Sus scrofa RAB2B, member RAS onco family (RAB2B)

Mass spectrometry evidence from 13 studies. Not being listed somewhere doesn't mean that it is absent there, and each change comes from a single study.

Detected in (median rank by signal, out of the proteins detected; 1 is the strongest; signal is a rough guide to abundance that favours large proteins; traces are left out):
sperm [no. 21 of 1700 (1 study)]
sperm [no. 190 of 1500 (2 studies, 86 to 290)]
oocytes [no. 470 of 1700 (1 study)]
left atrium [no. 880 of 5200 (1 study)]
peripheral blood mononuclear cells [no. 810 of 2800 (1 study)]
right atrium [no. 1100 of 5200 (1 study)]
granulosa cells [no. 1200 of 4300 (1 study)]
right ventricle [no. 1400 of 5000 (1 study)]
cerebral cortex [no. 1400 of 4600 (1 study)]
left ventricle [no. 1500 of 5000 (1 study)]
caudate nucleus [no. 2000 of 5100 (1 study)]
anterior pituitary cells [no. 2900 of 6400 (1 study)]
lung [no. 3200 of 6100 (1 study)]
longissimus dorsi muscle [no. 3500 of 5100 (1 study)]
pancreas [no. 3800 of 6000 (1 study)]
pancreatic ductal organoids [no. 5100 of 8300 (1 study)]